Title: CD5-associated proteins in pervanadate-stimulated mouse thymocytes: wild-type versus Cd5-knockout pull-downs

CD5 is a surface co-receptor on T cells that dampens T-cell receptor signalling during thymic development. Thymocytes from wild-type C57BL/6 mice were treated with pervanadate, a tyrosine phosphatase inhibitor that triggers widespread tyrosine phosphorylation. CD5 and its bound partners were then immunoprecipitated with an anti-CD5 antibody. Identical pull-downs from Cd5-knockout thymocytes serve as the background control, so proteins enriched on the wild-type side are those that depend on CD5 to be captured.

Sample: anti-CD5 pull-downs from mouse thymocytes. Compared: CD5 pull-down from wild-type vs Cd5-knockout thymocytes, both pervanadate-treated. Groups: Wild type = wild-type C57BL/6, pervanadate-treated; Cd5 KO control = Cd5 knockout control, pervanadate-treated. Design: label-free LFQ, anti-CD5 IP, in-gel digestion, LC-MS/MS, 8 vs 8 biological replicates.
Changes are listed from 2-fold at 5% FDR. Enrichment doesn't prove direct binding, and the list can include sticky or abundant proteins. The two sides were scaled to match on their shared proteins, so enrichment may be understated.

Of 1581 proteins compared, 20 were enriched.

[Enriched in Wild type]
- Cd5 (T-cell surface glycoprotein CD5) [P13379] — 7100-fold, 8/8 agree, q=3e-06
- Ubash3a (Ubiquitin-associated and SH3 domain-containing protein A) [Q3V3E1] — 1000-fold, 8/8 agree, q=2e-08
- Eif3k (Eukaryotic translation initiation factor 3 subunit K) [Q9DBZ5] — 21-fold, 7/8 agree, q=0.03
- Cbl (E3 ubiquitin-protein ligase CBL) [P22682] — 18-fold, 8/8 agree, q=1e-05
- Emg1 (Ribosomal RNA small subunit methyltransferase NEP1) [O35130] — 11-fold, 7/8 agree, q=0.02
- Inpp5d (Phosphatidylinositol 3,4,5-trisphosphate 5-phosphatase 1) [Q9ES52] — 11-fold, 8/8 agree, q=6e-05
- Eif3a (Eukaryotic translation initiation factor 3 subunit A) [P23116] — 4.9-fold, 7/8 agree, q=0.05
- Ap2a1 (AP-2 complex subunit alpha-1) [P17426] — 4.5-fold, 8/8 agree, q=0.004
- Ly9 (T-lymphocyte surface antigen Ly-9) [Q01965] — 4.2-fold, 8/8 agree, q=0.005
- Sh3kbp1 (SH3 domain-containing kinase-binding protein 1) [Q8R550] — 4-fold, 8/8 agree, q=0.002
- Eif3j1/Eif3j2 (Eukaryotic translation initiation factor 3 subunit J-A) [Q3UGC7] — 3.9-fold, 8/8 agree, q=0.02
- Pik3r1 (Phosphatidylinositol 3-kinase regulatory subunit alpha) [P26450] — 3.6-fold, 8/8 agree, q=0.005
- Csnk2a1 (Casein kinase II subunit alpha) [Q60737] — 3.1-fold, 8/8 agree, q=0.01
- Aak1 (AP2-associated protein kinase 1) [Q3UHJ0] — 3-fold, 8/8 agree, q=0.001
- Rab1b (Ras-related protein Rab-1B) [Q9D1G1] — 2.6-fold, 7/8 agree, q=0.02
- Ptprcap (Protein tyrosine phosphatase receptor type C-associated protein) [Q64697] — 2.5-fold, 6/6 agree, q=0.01
- Ddx6 (Probable ATP-dependent RNA helicase DDX6) [P54823] — 2.4-fold, 7/8 agree, q=0.04
- Q6PIU9 (Uncharacterized protein FLJ45252 homolog) — 2.1-fold, 8/8 agree, q=0.01
- Crkl (Crk-like protein) [P47941] — 2.1-fold, 8/8 agree, q=0.02
- Msh2 (DNA mismatch repair protein Msh2) [P43247] — 2-fold, 6/8 agree, q=0.05

Beyond CD5 itself, the enriched set includes signalling adaptors and enzymes: the phosphatase UBASH3A, the ubiquitin ligase CBL and its adaptor SH3KBP1 (CIN85), the lipid phosphatase SHIP1 (Inpp5d), the PI3-kinase regulatory subunit p85α, CRKL and casein kinase II. Several translation initiation factor eIF3 subunits are also enriched and may reflect nonspecific co-purification rather than direct CD5 binding. Enrichment here reflects CD5-dependent capture, not abundance in thymocytes.